**CKL3, Casein kinase 1-like protein 3 in Arabidopsis thaliana**

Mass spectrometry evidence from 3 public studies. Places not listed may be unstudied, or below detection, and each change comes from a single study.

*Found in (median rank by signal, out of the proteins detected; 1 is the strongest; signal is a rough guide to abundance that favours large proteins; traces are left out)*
* embryo: rank 510 of 1900 (1 study)
* root: rank 3000 of 4800 (1 study)

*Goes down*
* Arabidopsis thaliana Col-0 plants; nitrogen starvation vs control with nitrogen: 2.2x (n=4)
* Arabidopsis thaliana plants; nitrogen starvation vs control with nitrogen, in atg5 knockout: 2.1x (n=4)
* Arabidopsis thaliana plants; nitrogen starvation vs control with nitrogen, in atg7 knockout: 7.9x (n=4)
* Arabidopsis thaliana plants; nitrogen starvation vs control with nitrogen, in atg8 nine-gene mutant: 5.2x (n=4)